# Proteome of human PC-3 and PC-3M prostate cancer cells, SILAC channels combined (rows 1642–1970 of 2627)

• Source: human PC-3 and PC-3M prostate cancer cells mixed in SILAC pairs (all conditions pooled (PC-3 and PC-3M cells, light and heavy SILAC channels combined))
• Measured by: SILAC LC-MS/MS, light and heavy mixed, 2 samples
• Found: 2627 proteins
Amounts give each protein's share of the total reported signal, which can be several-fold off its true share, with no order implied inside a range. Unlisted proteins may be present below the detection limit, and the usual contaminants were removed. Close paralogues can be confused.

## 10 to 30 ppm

| gene name | protein name |
| --- | --- |
| ACAD9 | Complex I assembly factor ACAD9, mitochondrial |
| AIMP2 | Aminoacyl tRNA synthase complex-interacting multifunctional protein 2 |
| AK4 | Adenylate kinase 4, mitochondrial |
| AKAP8 | A-kinase anchor protein 8 |
| AMPD2 | AMP deaminase 2 |
| APOBEC3C | DNA dC->dU-editing enzyme APOBEC-3C |
| APP | Amyloid-beta precursor protein |
| APPL1 | DCC-interacting protein 13-alpha |
| ARFGAP1 | ADP-ribosylation factor GTPase-activating protein 1 |
| ARFGEF2 | Brefeldin A-inhibited guanine nucleotide-exchange protein 2 |
| ARGLU1 | Arginine and glutamate-rich protein 1 |
| ARHGDIB | Rho GDP-dissociation inhibitor 2 |
| ARHGEF1 | Rho guanine nucleotide exchange factor 1 |
| ARL3 | ADP-ribosylation factor-like protein 3 |
| ARL6IP4 | ADP-ribosylation factor-like protein 6-interacting protein 4 |
| ARL6IP5 | PRA1 family protein 3 |
| ARPC3 | Actin-related protein 2/3 complex subunit 3 |
| ATF1/CREB1 | Cyclic AMP-dependent transcription factor ATF-1 |
| ATL2 | Atlastin-2 |
| ATOX1 | Copper transport protein ATOX1 |
| ATP1B1 | Sodium/potassium-transporting ATPase subunit beta-1 |
| ATP1B3 | Sodium/potassium-transporting ATPase subunit beta-3 |
| ATP5MF | ATP synthase F(0) complex subunit f, mitochondrial |
| ATP5PD | ATP synthase peripheral stalk subunit d, mitochondrial |
| ATRX | Transcriptional regulator ATRX |
| ATXN2 | Ataxin-2 |
| BAZ1A | Bromodomain adjacent to zinc finger domain protein 1A |
| BIRC6 | Dual E2 ubiquitin-conjugating enzyme/E3 ubiquitin-protein ligase BIRC6 |
| CAMK2D | Calcium/calmodulin-dependent protein kinase type II subunit delta |
| CC2D1A | Coiled-coil and C2 domain-containing protein 1A |
| CD44 | CD44 antigen |
| CDA | Cytidine deaminase |
| CDC27 | Cell division cycle protein 27 homolog |
| CDK9 | Cyclin-dependent kinase 9 |
| CEBPZ | CCAAT/enhancer-binding protein zeta |
| CFAP20 | Cilia- and flagella-associated protein 20 |
| CHD7 | Chromodomain-helicase-DNA-binding protein 7 |
| CHM | Rab proteins geranylgeranyltransferase component A 1 |
| CHML | Rab proteins geranylgeranyltransferase component A 2 |
| CLPP | ATP-dependent Clp protease proteolytic subunit, mitochondrial |
| CNP | 2',3'-cyclic-nucleotide 3'-phosphodiesterase |
| CNPY2 | Protein canopy homolog 2 |
| COPS4 | COP9 signalosome complex subunit 4 |
| COPS5 | COP9 signalosome complex subunit 5 |
| CPSF3 | Cleavage and polyadenylation specificity factor subunit 3 |
| CPSF7 | Cleavage and polyadenylation specificity factor subunit 7 |
| CRIP2 | Cysteine-rich protein 2 |
| CSNK1A1 | Casein kinase I isoform alpha |
| CSTF1 | Cleavage stimulation factor subunit 1 |
| CTH | Cystathionine gamma-lyase |
| CTSA | Lysosomal protective protein |
| CUL5 | Cullin-5 |
| CWF19L1 | CWF19-like protein 1 |
| CYB5R1 | NADH-cytochrome b5 reductase 1 |
| DCPS | m7GpppX diphosphatase |
| DCTPP1 | dCTP pyrophosphatase 1 |
| DDAH1 | N(G),N(G)-dimethylarginine dimethylaminohydrolase 1 |
| DDI2 | Protein DDI1 homolog 2 |
| DDX20 | Probable ATP-dependent RNA helicase DDX20 |
| DDX50 | ATP-dependent RNA helicase DDX50 |
| DDX54 | ATP-dependent RNA helicase DDX54 |
| DERL1 | Derlin-1 |
| DHPS | Deoxyhypusine synthase |
| DIDO1 | Death-inducer obliterator 1 |
| DLGAP5 | Disks large-associated protein 5 |
| DNAJB6 | DnaJ homolog subfamily B member 6 |
| DOCK7 | Dedicator of cytokinesis protein 7 |
| DSG2 | Desmoglein-2 |
| DUT | Deoxyuridine 5'-triphosphate nucleotidohydrolase, mitochondrial |
| DYNLT3 | Dynein light chain Tctex-type 3 |
| EIF2B5 | Translation initiation factor eIF2B subunit epsilon |
| ELOVL5 | Very long chain fatty acid elongase 5 |
| EMC2 | ER membrane protein complex subunit 2 |
| EMC3 | ER membrane protein complex subunit 3 |
| EPB41L3 | Erythrocyte membrane protein band 4.1 like 3 |
| ERAP1 | Endoplasmic reticulum aminopeptidase 1 |
| ERGIC2 | Endoplasmic reticulum-Golgi intermediate compartment protein 2 |
| EXOSC2 | Exosome complex component RRP4 |
| FAM50A/FAM50B | Protein FAM50A |
| FAM91A1 | Protein FAM91A1 |
| FAM98B | Protein FAM98B |
| FBLL1 | RNA 2'-O-methyltransferase FBLL1 |
| FERMT1 | Fermitin family homolog 1 |
| FHL2 | Four and a half LIM domains protein 2 |
| FKBP15 | FK506-binding protein 15 |
| FLOT2 | Flotillin-2 |
| FUT8 | Alpha-(1,6)-fucosyltransferase |
| GALK1 | Galactokinase |
| GALM | Galactose mutarotase |
| GAN | Gigaxonin |
| GAPVD1 | GTPase-activating protein and VPS9 domain-containing protein 1 |
| GATD1 | Glutamine amidotransferase-like class 1 domain-containing protein 1 |
| GMPPA | Mannose-1-phosphate guanylyltransferase regulatory subunit alpha |
| GPR89B/GPR89A | Golgi pH regulator B |
| GPRC5A | Retinoic acid-induced protein 3 |
| GPX4 | Phospholipid hydroperoxide glutathione peroxidase GPX4 |
| GRHPR | Glyoxylate reductase/hydroxypyruvate reductase |
| GRSF1 | G-rich sequence factor 1 |
| GTF2F2 | General transcription factor IIF subunit 2 |
| GTF3C5 | General transcription factor 3C polypeptide 5 |
| HAGH | Hydroxyacylglutathione hydrolase, mitochondrial |
| HDAC2 | Histone deacetylase 2 |
| HSF1 | Heat shock factor protein 1 |
| HSP90AA4P | Putative heat shock protein HSP 90-alpha A4 |
| HTT | Huntingtin |
| HYPK | Huntingtin-interacting protein K |
| IDH3A | Isocitrate dehydrogenase [NAD] subunit alpha, mitochondrial |
| IDH3B | Isocitrate dehydrogenase [NAD] subunit beta, mitochondrial |
| IGBP1 | Immunoglobulin-binding protein 1 |
| IPO9 | Importin-9 |
| ISOC2 | Isochorismatase domain-containing protein 2 |
| IWS1 | Protein IWS1 homolog |
| JMJD6 | Bifunctional arginine demethylase and lysyl-hydroxylase JMJD6 |
| KDM1A | Lysine-specific histone demethylase 1A |
| KEAP1 | Kelch-like ECH-associated protein 1 |
| KPNA6/KPNA5 | Importin subunit alpha-7 |
| LAMB1 | Laminin subunit beta-1 |
| LBR | Delta(14)-sterol reductase LBR |
| LNPK | Endoplasmic reticulum junction formation protein lunapark |
| LSG1 | Large subunit GTPase 1 homolog |
| LSM12 | Protein LSM12 |
| MAP2K2 | Dual specificity mitogen-activated protein kinase kinase 2 |
| MAP3K20 | Mitogen-activated protein kinase kinase kinase 20 |
| MAPK14 | Mitogen-activated protein kinase 14 |
| MAVS | Mitochondrial antiviral-signaling protein |
| MCMBP | Mini-chromosome maintenance complex-binding protein |
| MDN1 | Midasin |
| MOB1A/MOB1B | MOB kinase activator 1A |
| MOV10 | Helicase MOV-10 |
| MRPL16 | Large ribosomal subunit protein uL16m |
| MRPL19 | Large ribosomal subunit protein bL19m |
| MRPL45 | Large ribosomal subunit protein mL45 |
| MRPL9 | Large ribosomal subunit protein bL9m |
| MRPS18B | Small ribosomal subunit protein mS40 |
| MRPS5 | Small ribosomal subunit protein uS5m |
| MRPS7 | Small ribosomal subunit protein uS7m |
| MRPS9 | Small ribosomal subunit protein uS9m |
| MTHFD1L | Monofunctional C1-tetrahydrofolate synthase, mitochondrial |
| MTIF2 | Translation initiation factor IF-2, mitochondrial |
| MVP | Major vault protein |
| MYO1D | Unconventional myosin-Id |
| MYO9B | Unconventional myosin-IXb |
| NAGK | N-acetyl-D-glucosamine kinase |
| NARS2 | Asparaginyl-tRNA synthetase |
| NCAPD2 | Condensin complex subunit 1 |
| NDUFV1 | NADH dehydrogenase [ubiquinone] flavoprotein 1, mitochondrial |
| NECAP2 | Adaptin ear-binding coat-associated protein 2 |
| NEDD4L | E3 ubiquitin-protein ligase NEDD4-like |
| NEDD8 | Ubiquitin-like protein NEDD8 |
| NFIX | Nuclear factor 1 X-type |
| NFS1 | Cysteine desulfurase |
| NHERF2 | Na(+)/H(+) exchange regulatory cofactor NHE-RF2 |
| NOC2L | Nucleolar complex protein 2 homolog |
| NOC4L | Nucleolar complex protein 4 homolog |
| NOL9 | Polynucleotide 5'-hydroxyl-kinase NOL9 |
| NSA2 | Ribosome biogenesis protein NSA2 homolog |
| NTPCR | Cancer-related nucleoside-triphosphatase |
| NUP35 | Nucleoporin NUP35 |
| NXF1 | Nuclear RNA export factor 1 |
| OCRL | Inositol polyphosphate 5-phosphatase OCRL |
| OGA | Protein O-GlcNAcase |
| OGFR | Opioid growth factor receptor |
| OSBPL8 | Oxysterol-binding protein-related protein 8 |
| OXCT1 | Succinyl-CoA:3-ketoacid coenzyme A transferase 1, mitochondrial |
| PAK1IP1 | p21-activated protein kinase-interacting protein 1 |
| PANK4 | 4'-phosphopantetheine phosphatase |
| PARG | Poly(ADP-ribose) glycohydrolase |
| PARN | Poly(A)-specific ribonuclease PARN |
| PCK2 | Phosphoenolpyruvate carboxykinase [GTP], mitochondrial |
| PDCD5 | Programmed cell death protein 5 |
| PGM3 | Phosphoacetylglucosamine mutase |
| PHIP | PH-interacting protein |
| PIK3R4 | Phosphoinositide 3-kinase regulatory subunit 4 |
| PITPNA | Phosphatidylinositol transfer protein alpha isoform |
| POLDIP3 | Polymerase delta-interacting protein 3 |
| POLR1G | DNA-directed RNA polymerase I subunit RPA34 |
| POLR2C | DNA-directed RNA polymerase II subunit RPB3 |
| PPP1R8 | Nuclear inhibitor of protein phosphatase 1 |
| PPP2R5D | Serine/threonine-protein phosphatase 2A 56 kDa regulatory subunit delta isoform |
| PRKCI | Protein kinase C iota type |
| PRKRA | Interferon-inducible double-stranded RNA-dependent protein kinase activator A |
| PTCD3 | Small ribosomal subunit protein mS39 |
| PTDSS1 | Phosphatidylserine synthase 1 |
| PTGES2 | Prostaglandin E synthase 2 |
| PYCR1 | Pyrroline-5-carboxylate reductase 1, mitochondrial |
| RABGGTB | Geranylgeranyl transferase type-2 subunit beta |
| RABL6 | Rab-like protein 6 |
| RBBP5 | Retinoblastoma-binding protein 5 |
| RBM17 | Splicing factor 45 |
| RFC1 | Replication factor C subunit 1 |
| RIC8A | Chaperone Ric-8A |
| RNF2 | E3 ubiquitin-protein ligase RING2 |
| RNF20 | E3 ubiquitin-protein ligase BRE1A |
| ROCK1 | Rho-associated protein kinase 1 |
| RRP7A | Ribosomal RNA-processing protein 7 homolog A |
| RSRC2 | Arginine/serine-rich coiled-coil protein 2 |
| RTF1 | RNA polymerase-associated protein RTF1 homolog |
| S100A11 | Protein S100-A11 |
| SCAF8/SCAF4 | SR-related and CTD-associated factor 8 |
| SCYL1 | N-terminal kinase-like protein |
| SEPHS1 | Selenide, water dikinase 1 |
| SEPTIN8 | Septin-8 |
| SF3B6 | Splicing factor 3B subunit 6 |
| SFXN3 | Sideroflexin-3 |
| SGTA | Small glutamine-rich tetratricopeptide repeat-containing protein alpha |
| SH3GL1 | Endophilin-A2 |
| SHTN1 | Shootin-1 |
| SIN3A | Paired amphipathic helix protein Sin3a |
| SLC25A12 | Electrogenic aspartate/glutamate antiporter SLC25A12, mitochondrial |
| SLC25A19 | Mitochondrial thiamine pyrophosphate carrier |
| SLC35B2 | Adenosine 3'-phospho 5'-phosphosulfate transporter 1 |
| SMAD3/SMAD9 | Mothers against decapentaplegic homolog 3 |
| SMARCA1 | SWI/SNF-related matrix-associated actin-dependent regulator of chromatin subfamily A member 1 |
| SMN1 | Survival motor neuron protein |
| SNRPB2 | U2 small nuclear ribonucleoprotein B'' |
| SNRPE | Small nuclear ribonucleoprotein E |
| SNX27 | Sorting nexin-27 |
| SNX5 | Sorting nexin-5 |
| SRI | Sorcin |
| SRP19 | Signal recognition particle 19 kDa protein |
| SRP9 | Signal recognition particle 9 kDa protein |
| SSR1 | Translocon-associated protein subunit alpha |
| STK10 | Serine/threonine-protein kinase 10 |
| STXBP1 | Syntaxin-binding protein 1 |
| SUGP2 | SURP and G-patch domain-containing protein 2 |
| SUGT1 | Protein SGT1 homolog |
| SURF6 | Surfeit locus protein 6 |
| TBC1D15 | TBC1 domain family member 15 |
| TBCA | Tubulin-specific chaperone A |
| TBXAS1 | Thromboxane-A synthase |
| TFB2M | Dimethyladenosine transferase 2, mitochondrial |
| THEM6 | Protein THEM6 |
| THOC6 | THO complex subunit 6 |
| TM9SF3 | Transmembrane 9 superfamily member 3 |
| TPX2 | Targeting protein for Xklp2 |
| TRAM1 | Translocating chain-associated membrane protein 1 |
| TRIM32 | E3 ubiquitin-protein ligase TRIM32 |
| TRIO | Triple functional domain protein |
| TRMT1 | tRNA (guanine(26)-N(2))-dimethyltransferase |
| TRMT5 | tRNA (guanine(37)-N(1))-methyltransferase |
| TRMT61A | tRNA (adenine(58)-N(1))-methyltransferase catalytic subunit TRMT61A |
| TSN | Translin |
| TUBG1/TUBG2 | Tubulin gamma-1 chain |
| TXLNA | Alpha-taxilin |
| UBE3A | Ubiquitin-protein ligase E3A |
| UBE4A | Ubiquitin conjugation factor E4 A |
| UBE4B | Ubiquitin conjugation factor E4 B |
| UBXN4 | UBX domain-containing protein 4 |
| USP15 | Ubiquitin carboxyl-terminal hydrolase 15 |
| USP24 | Ubiquitin carboxyl-terminal hydrolase 24 |
| UTP15 | U3 small nucleolar RNA-associated protein 15 homolog |
| UTRN | Utrophin |
| VAPB | Vesicle-associated membrane protein-associated protein B/C |
| VKORC1 | Vitamin K epoxide reductase complex subunit 1 |
| VPS4A | Vacuolar protein sorting-associated protein 4A |
| WASHC4 | WASH complex subunit 4 |
| WDR26 | WD repeat-containing protein 26 |
| WDR46 | WD repeat-containing protein 46 |
| WDR48 | WD repeat-containing protein 48 |
| YKT6 | Synaptobrevin homolog YKT6 |
| YME1L1 | ATP-dependent zinc metalloprotease YME1L1 |
| YTHDF2 | YTH domain-containing family protein 2 |
| ZC3H14 | Zinc finger CCCH domain-containing protein 14 |
| ZFR | Zinc finger RNA-binding protein |
| ZNF638 | Zinc finger protein 638 |
| ZPR1 | Zinc finger protein ZPR1 |

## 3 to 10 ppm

| gene name | protein |
| --- | --- |
| ABCD1 | ATP-binding cassette sub-family D member 1 |
| ACAT2 | Acetyl-CoA acetyltransferase, cytosolic |
| AGL | Glycogen debranching enzyme |
| AP2S1 | AP-2 complex subunit sigma |
| APOOL | MICOS complex subunit MIC27 |
| ARL8A | ADP-ribosylation factor-like protein 8A |
| ATAD1 | Outer mitochondrial transmembrane helix translocase |
| ATG4B | Cysteine protease ATG4B |
| AURKA | Aurora kinase A |
| BAG2 | BAG family molecular chaperone regulator 2 |
| BCAT1 | Branched-chain-amino-acid aminotransferase, cytosolic |
| BTF3L4 | Transcription factor BTF3 homolog 4 |
| C4orf54 | Uncharacterized protein C4orf54 |
| CAP2 | Adenylyl cyclase-associated protein 2 |
| CHD1 | Chromodomain-helicase-DNA-binding protein 1 |
| COG4 | Conserved oligomeric Golgi complex subunit 4 |
| CRK | Adapter molecule crk |
| DCAF8/PEX19 | DDB1- and CUL4-associated factor 8 |
| DNM1 | Dynamin-1 |
| EIPR1 | EARP and GARP complex-interacting protein 1 |
| EMG1 | Ribosomal RNA small subunit methyltransferase NEP1 |
| EML1 | Echinoderm microtubule-associated protein-like 1 |
| FPGT | Fucose-1-phosphate guanylyltransferase |
| FXR2 | RNA-binding protein FXR2 |
| GNE | Bifunctional UDP-N-acetylglucosamine 2-epimerase/N-acetylmannosamine kinase |
| GPX1 | Glutathione peroxidase 1 |
| ILK | Scaffold protein ILK |
| ITPA | Inosine triphosphate pyrophosphatase |
| KYAT3 | Kynurenine--oxoglutarate transaminase 3 |
| LRATD2 | Protein LRATD2 |
| MARK3/MARK1 | MAP/microtubule affinity-regulating kinase 3 |
| MED13 | Mediator of RNA polymerase II transcription subunit 13 |
| MFN2 | Mitofusin-2 |
| NDUFA11 | NADH dehydrogenase [ubiquinone] 1 alpha subcomplex subunit 11 |
| NDUFV2 | NADH dehydrogenase [ubiquinone] flavoprotein 2, mitochondrial |
| NLE1 | Notchless protein homolog 1 |
| NT5C2 | Cytosolic purine 5'-nucleotidase |
| NUP54 | Nucleoporin p54 |
| PALM2AKAP2 | PALM2-AKAP2 fusion protein |
| PDS5A | Sister chromatid cohesion protein PDS5 homolog A |
| PIN1 | Peptidyl-prolyl cis-trans isomerase NIMA-interacting 1 |
| PIP4K2C | Phosphatidylinositol 5-phosphate 4-kinase type-2 gamma |
| PIR | Pirin |
| PISD | Phosphatidylserine decarboxylase proenzyme, mitochondrial |
| POLD2 | DNA polymerase delta subunit 2 |
| POLR3A | DNA-directed RNA polymerase III subunit RPC1 |
| PPIL3 | Peptidyl-prolyl cis-trans isomerase-like 3 |
| PTPN2 | Tyrosine-protein phosphatase non-receptor type 2 |
| PTPN23 | Tyrosine-protein phosphatase non-receptor type 23 |
| RABIF | Guanine nucleotide exchange factor MSS4 |
| RASA1 | Ras GTPase-activating protein 1 |
| RBM12B | RNA-binding protein 12B |
| RBM19 | Probable RNA-binding protein 19 |
| RSF1 | Remodeling and spacing factor 1 |
| SCRN1 | Secernin-1 |
| SEC16A | Protein transport protein Sec16A |
| SEC23IP | SEC23-interacting protein |
| SERPINB8 | Serpin B8 |
| SLC25A24 | Mitochondrial adenyl nucleotide antiporter SLC25A24 |
| VPS45 | Vacuolar protein sorting-associated protein 45 |
| VWA8 | von Willebrand factor A domain-containing protein 8 |
| YLPM1 | YLP motif-containing protein 1 |
| ZNF503/ZNF703 | Zinc finger protein 503 |